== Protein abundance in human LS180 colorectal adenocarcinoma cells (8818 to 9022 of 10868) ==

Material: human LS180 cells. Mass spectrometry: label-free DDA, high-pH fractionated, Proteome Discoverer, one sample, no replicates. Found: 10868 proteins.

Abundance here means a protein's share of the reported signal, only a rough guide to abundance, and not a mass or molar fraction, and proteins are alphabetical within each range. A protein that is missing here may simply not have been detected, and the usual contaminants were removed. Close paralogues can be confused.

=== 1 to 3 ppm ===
- ABCA7 Phospholipid-transporting ATPase ABCA7 [Q8IZY2]
- ABHD4 (Lyso)-N-acylphosphatidylethanolamine lipase [Q8TB40]
- ACADL Long-chain specific acyl-CoA dehydrogenase, mitochondrial [P28330]
- ADAM23 Disintegrin and metalloproteinase domain-containing protein 23 [O75077]
- AMMECR1 Nuclear protein AMMECR1 [Q9Y4X0]
- ANAPC16 Anaphase-promoting complex subunit 16 [Q96DE5]
- ANGEL1 Protein angel homolog 1 [Q9UNK9]
- APOL6 Apolipoprotein L6 [Q9BWW8]
- AREG Amphiregulin [P15514]
- ARL5A ADP-ribosylation factor-like protein 5A [Q9Y689]
- ARSL Arylsulfatase L [P51690]
- ASXL3 Putative Polycomb group protein ASXL3 [Q9C0F0]
- ATP6V0D2 V-type proton ATPase subunit d 2 [Q8N8Y2]
- BCDIN3D RNA 5'-monophosphate methyltransferase [Q7Z5W3]
- BIRC5 Baculoviral IAP repeat-containing protein 5 [O15392]
- BRDT Bromodomain testis-specific protein [Q58F21]
- BTG3 Protein BTG3 [Q14201]
- C2orf42 Uncharacterized protein C2orf42 [Q9NWW7]
- C9orf85 Uncharacterized protein C9orf85 [Q96MD7]
- CASTOR1 Cytosolic arginine sensor for mTORC1 subunit 1 [Q8WTX7]
- CC2D2A Coiled-coil and C2 domain-containing protein 2A [Q9P2K1]
- CCDC149 Coiled-coil domain-containing protein 149 [Q6ZUS6]
- CDK11A Cyclin-dependent kinase 11A [Q9UQ88]
- CDKN2A Tumor suppressor ARF [Q8N726]
- CDO1 Cysteine dioxygenase type 1 [Q16878]
- CEP83 Centrosomal protein of 83 kDa [Q9Y592]
- CETN3 Centrin-3 [O15182]
- CLEC3B Tetranectin [P05452]
- CNRIP1 CB1 cannabinoid receptor-interacting protein 1 [Q96F85]
- COCH Cochlin [O43405]
- CREB3L2 Cyclic AMP-responsive element-binding protein 3-like protein 2 [Q70SY1]
- CTSF Cathepsin F [Q9UBX1]
- CYBRD1 Plasma membrane ascorbate-dependent reductase CYBRD1 [Q53TN4]
- CYP39A1 24-hydroxycholesterol 7-alpha-hydroxylase [Q9NYL5]
- DAPP1 Dual adapter for phosphotyrosine and 3-phosphotyrosine and 3-phosphoinositide [Q9UN19]
- DCLK1 Serine/threonine-protein kinase DCLK1 [O15075]
- DDN Dendrin [O94850]
- DDX11 ATP-dependent DNA helicase DDX11 [Q96FC9]
- DDX25 ATP-dependent RNA helicase DDX25 [Q9UHL0]
- DLGAP1 Disks large-associated protein 1 [O14490]
- DYNC2LI1 Cytoplasmic dynein 2 light intermediate chain 1 [Q8TCX1]
- ELOVL7 Very long chain fatty acid elongase 7 [A1L3X0]
- EN1 Homeobox protein engrailed-1 [Q05925]
- ERMAP Erythroid membrane-associated protein [Q96PL5]
- FAM110C Protein FAM110C [Q1W6H9]
- FAM117A Protein FAM117A [Q9C073]
- FAM219B Protein FAM219B [Q5XKK7]
- FAM43A Protein FAM43A [Q8N2R8]
- FAM53B Protein FAM53B [Q14153]
- FBLN1 Fibulin-1 [P23142]
- FBXO34 F-box only protein 34 [Q9NWN3]
- FLYWCH1 FLYWCH-type zinc finger-containing protein 1 [Q4VC44]
- FOXJ2 Forkhead box protein J2 [Q9P0K8]
- FRY Protein furry homolog [Q5TBA9]
- FSTL1 Follistatin-related protein 1 [Q12841]
- GBP2 Guanylate-binding protein 2 [P32456]
- GCH1 GTP cyclohydrolase 1 [P30793]
- H1-6 Histone H1t [P22492]
- H2AC25 Histone H2A type 3 [Q7L7L0]
- HOMER2 Homer protein homolog 2 [Q9NSB8]
- HOXA5 Homeobox protein Hox-A5 [P20719]
- HSF2 Heat shock factor protein 2 [Q03933]
- HSP90AA2P Heat shock protein HSP 90-alpha A2 [Q14568]
- ID3 DNA-binding protein inhibitor ID-3 [Q02535]
- IFIT1 Antiviral innate immune response effector IFIT1 [P09914]
- IFT80 Intraflagellar transport protein 80 homolog [Q9P2H3]
- IGFBP3 Insulin-like growth factor-binding protein 3 [P17936]
- IL7R Interleukin-7 receptor subunit alpha [P16871]
- IPMK Inositol polyphosphate multikinase [Q8NFU5]
- IRF7 Interferon regulatory factor 7 [Q92985]
- ITGA10 Integrin alpha-10 [O75578]
- JDP2 Jun dimerization protein 2 [Q8WYK2]
- KCTD21 BTB/POZ domain-containing protein KCTD21 [Q4G0X4]
- KIAA0232 Uncharacterized protein KIAA0232 [Q92628]
- KIAA1958 Uncharacterized protein KIAA1958 [Q8N8K9]
- KMT2E Inactive histone-lysine N-methyltransferase 2E [Q8IZD2]
- KMT5A N-lysine methyltransferase KMT5A [Q9NQR1]
- LANCL3 LanC-like protein 3 [Q6ZV70]
- LHFPL2 LHFPL tetraspan subfamily member 2 protein [Q6ZUX7]
- LIPG Endothelial lipase [Q9Y5X9]
- LRFN4 Leucine-rich repeat and fibronectin type-III domain-containing protein 4 [Q6PJG9]
- MBD6 Methyl-CpG-binding domain protein 6 [Q96DN6]
- MDFIC MyoD family inhibitor domain-containing protein [Q9P1T7]
- MITF Microphthalmia-associated transcription factor [O75030]
- MPLKIP M-phase-specific PLK1-interacting protein [Q8TAP9]
- MSANTD4 Myb/SANT-like DNA-binding domain-containing protein 4 [Q8NCY6]
- MSX2 Homeobox protein MSX-2 [P35548]
- MT-CO1 Cytochrome c oxidase subunit 1 [P00395]
- MYBL1 Myb-related protein A [P10243]
- NANOS1 Nanos homolog 1 [Q8WY41]
- NDEL1 Nuclear distribution protein nudE-like 1 [Q9GZM8]
- NRP1 Neuropilin-1 [O14786]
- OXLD1 Oxidoreductase-like domain-containing protein 1 [Q5BKU9]
- PAQR3 Progestin and adipoQ receptor family member 3 [Q6TCH7]
- PCMTD2 Protein-L-isoaspartate O-methyltransferase domain-containing protein 2 [Q9NV79]
- PIDD1 p53-induced death domain-containing protein 1 [Q9HB75]
- PLAT Tissue-type plasminogen activator [P00750]
- PLD6 Mitochondrial cardiolipin hydrolase [Q8N2A8]
- POLQ DNA polymerase theta [O75417]
- PPP1R12B Protein phosphatase 1 regulatory subunit 12B [O60237]
- PPP4R4 Serine/threonine-protein phosphatase 4 regulatory subunit 4 [Q6NUP7]
- PRSS23 Serine protease 23 [O95084]
- PTGS2 Prostaglandin G/H synthase 2 [P35354]
- PXMP4 Peroxisomal membrane protein 4 [Q9Y6I8]
- RAP2A Ras-related protein Rap-2a [P10114]
- RAPGEFL1 Rap guanine nucleotide exchange factor-like 1 [Q9UHV5]
- RASGRP1 RAS guanyl-releasing protein 1 [O95267]
- RECK Reversion-inducing cysteine-rich protein with Kazal motifs [O95980]
- RGS19 Regulator of G-protein signaling 19 [P49795]
- RHOD Rho-related GTP-binding protein RhoD [O00212]
- RNF11 RING finger protein 11 [Q9Y3C5]
- RNFT2 E3 ubiquitin-protein ligase RNFT2 [Q96EX2]
- SBNO2 Protein strawberry notch homolog 2 [Q9Y2G9]
- SELENOK Selenoprotein K [Q9Y6D0]
- SEMA4G Semaphorin-4G [Q9NTN9]
- SGO1 Shugoshin 1 [Q5FBB7]
- SLC2A3 Solute carrier family 2, facilitated glucose transporter member 3 [P11169]
- SLC35C1 GDP-fucose transporter 1 [Q96A29]
- SLC7A2 Cationic amino acid transporter 2 [P52569]
- SMIM19 Small integral membrane protein 19 [Q96E16]
- SMIM29 Small integral membrane protein 29 [Q86T20]
- SMOX Spermine oxidase [Q9NWM0]
- SNRNP35 U11/U12 small nuclear ribonucleoprotein 35 kDa protein [Q16560]
- SNX24 Sorting nexin-24 [Q9Y343]
- SOX12 Transcription factor SOX-12 [O15370]
- SOX2 Transcription factor SOX-2 [P48431]
- SOX5 Transcription factor SOX-5 [P35711]
- SPPL3 Signal peptide peptidase-like 3 [Q8TCT6]
- SREK1IP1 Protein SREK1IP1 [Q8N9Q2]
- STS Steryl-sulfatase [P08842]
- STX19 Syntaxin-19 [Q8N4C7]
- SYT12 Synaptotagmin-12 [Q8IV01]
- TBX1 T-box transcription factor TBX1 [O43435]
- TCF19 Transcription factor 19 [Q9Y242]
- TCP11L2 T-complex protein 11-like protein 2 [Q8N4U5]
- THSD4 Thrombospondin type-1 domain-containing protein 4 [Q6ZMP0]
- TIMM17A Mitochondrial import inner membrane translocase subunit Tim17-A [Q99595]
- TLCD4 TLC domain-containing protein 4 [Q96MV1]
- TM2D3 TM2 domain-containing protein 3 [Q9BRN9]
- TMEM106C Transmembrane protein 106C [Q9BVX2]
- TMEM134 Transmembrane protein 134 [Q9H6X4]
- TMEM219 Insulin-like growth factor-binding protein 3 receptor [Q86XT9]
- TMEM50A Transmembrane protein 50A [O95807]
- TMEM94 Transmembrane protein 94 [Q12767]
- TMOD1 Tropomodulin-1 [P28289]
- TMOD2 Tropomodulin-2 [Q9NZR1]
- TPGS1 Tubulin polyglutamylase complex subunit 1 [Q6ZTW0]
- TRAPPC2B Trafficking protein particle complex subunit 2B [P0DI82]
- TRAPPC6A Trafficking protein particle complex subunit 6A [O75865]
- TRIM7 E3 ubiquitin-protein ligase TRIM7 [Q9C029]
- TTYH2 Protein tweety homolog 2 [Q9BSA4]
- TUBB4A Tubulin beta-4A chain [P04350]
- TUBD1 Tubulin delta chain [Q9UJT1]
- UBA52 Ubiquitin-ribosomal protein eL40 fusion protein [P62987]
- UBALD2 UBA-like domain-containing protein 2 [Q8IYN6]
- UBE2W Ubiquitin-conjugating enzyme E2 W [Q96B02]
- UBTD2 Ubiquitin domain-containing protein 2 [Q8WUN7]
- UBXN2B UBX domain-containing protein 2B [Q14CS0]
- UPK3BL2 Uroplakin-3b-like protein 2 [E5RIL1]
- USP46 Ubiquitin carboxyl-terminal hydrolase 46 [P62068]
- VSIR V-type immunoglobulin domain-containing suppressor of T-cell activation [Q9H7M9]
- WWC3 Protein WWC3 [Q9ULE0]
- YAF2 YY1-associated factor 2 [Q8IY57]
- ZDHHC23 Palmitoyltransferase ZDHHC23 [Q8IYP9]
- ZFHX4 Zinc finger homeobox protein 4 [Q86UP3]
- ZNF124 Zinc finger protein 124 [Q15973]
- ZNF227 Zinc finger protein 227 [Q86WZ6]
- ZNF32 Zinc finger protein 32 [P17041]
- ZNF358 Zinc finger protein 358 [Q9NW07]
- ZNF480 Zinc finger protein 480 [Q8WV37]
- ZNF483 Zinc finger protein 483 [Q8TF39]
- ZNF704 Zinc finger protein 704 [Q6ZNC4]
- ZNF711 Zinc finger protein 711 [Q9Y462]
- ZNF724 Zinc finger protein 724 [A8MTY0]
- ZNF773 Zinc finger protein 773 [Q6PK81]
- ZNF780A Zinc finger protein 780A [O75290]
- ZSCAN21 Zinc finger and SCAN domain-containing protein 21 [Q9Y5A6]

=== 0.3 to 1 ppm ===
- AKIRIN2 Akirin-2 [Q53H80]
- AMMECR1L AMMECR1-like protein [Q6DCA0]
- AP4S1 AP-4 complex subunit sigma-1 [Q9Y587]
- B4GALNT1 Beta-1,4 N-acetylgalactosaminyltransferase 1 [Q00973]
- CCDC102A Coiled-coil domain-containing protein 102A [Q96A19]
- COL19A1 Collagen alpha-1(XIX) chain [Q14993]
- DCAF12 DDB1- and CUL4-associated factor 12 [Q5T6F0]
- DGCR6L Protein DGCR6L [Q9BY27]
- ELK1 ETS domain-containing protein Elk-1 [P19419]
- ETFRF1 Electron transfer flavoprotein regulatory factor 1 [Q6IPR1]
- FLT4 Vascular endothelial growth factor receptor 3 [P35916]
- GLI3 Transcriptional activator GLI3 [P10071]
- HERPUD2 Homocysteine-responsive endoplasmic reticulum-resident ubiquitin-like domain member 2 protein [Q9BSE4]
- KPNA5 Importin subunit alpha-6 [O15131]
- PABIR1 PPP2R1A-PPP2R2A-interacting phosphatase regulator 1 [Q96E09]
- PHLDA3 Pleckstrin homology-like domain family A member 3 [Q9Y5J5]
- POLH DNA polymerase eta [Q9Y253]
- RBAK RB-associated KRAB zinc finger protein [Q9NYW8]
- SPOPL Speckle-type POZ protein-like [Q6IQ16]
- SPRED1 Sprouty-related, EVH1 domain-containing protein 1 [Q7Z699]
- TAFAZZIN Tafazzin [Q16635]
- UNC5B Netrin receptor UNC5B [Q8IZJ1]
- YIPF1 Protein YIPF1 [Q9Y548]
- ZDHHC21 Palmitoyltransferase ZDHHC21 [Q8IVQ6]
- ZNF165 Zinc finger protein 165 [P49910]
- ZNF239 Zinc finger protein 239 [Q16600]
- ZNF76 Zinc finger protein 76 [P36508]
- ZNRF1 E3 ubiquitin-protein ligase ZNRF1 [Q8ND25]